LD12611p (CG5340), Drosophila melanogaster

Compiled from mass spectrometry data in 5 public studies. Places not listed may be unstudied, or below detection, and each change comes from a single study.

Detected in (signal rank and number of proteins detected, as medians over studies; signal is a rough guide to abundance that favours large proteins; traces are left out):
- midgut	rank 1600 of 2400 (1 study)
- prepupa	rank 2900 of 6900 (1 study)
- larva	rank 2800 of 5100 (2 studies, 2300 to 3400)
- testis	rank 3800 of 5700 (1 study)

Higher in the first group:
- P. entomophila infection (6 h) vs uninfected [dissected guts of adult male Drosophila melanogaster]: 1.8-fold (n=5)
- P. entomophila infection (16 h) vs uninfected [dissected guts of adult male Drosophila melanogaster]: 2.3-fold (n=5)
- P. entomophila infection (16 h) vs uninfected [dissected guts of adult female Drosophila melanogaster]: 2.5-fold (n=5)